== Metabolites identified in fetal mouse intestine in a maternal immune activation study ==

Maternal immune activation is a mouse model for autism-related traits in offspring. Pregnant mice receive poly I:C, a synthetic double-stranded RNA that mimics viral infection, or saline, and this study also varied exposure to Streptococcus. Fetal intestines from all these conditions were pooled here and profiled by untargeted LC-MS/MS with library matching of fragment spectra.

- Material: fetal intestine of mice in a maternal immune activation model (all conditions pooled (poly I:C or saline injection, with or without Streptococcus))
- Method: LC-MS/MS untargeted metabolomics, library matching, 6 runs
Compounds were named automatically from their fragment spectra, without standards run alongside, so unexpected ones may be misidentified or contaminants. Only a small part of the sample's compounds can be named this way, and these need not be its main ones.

- N6-Succinyladenosine; identified in 6 of 6 runs
- Inosine; identified in 4 of 6 runs
- Tyrosine; identified in 4 of 6 runs
- Phenylalanine; identified in 3 of 6 runs
- Glutamic acid; identified in 2 of 6 runs
- Methionine; identified in 2 of 6 runs

Amino acids and the purine metabolites N6-succinyladenosine and inosine make up most of the matches.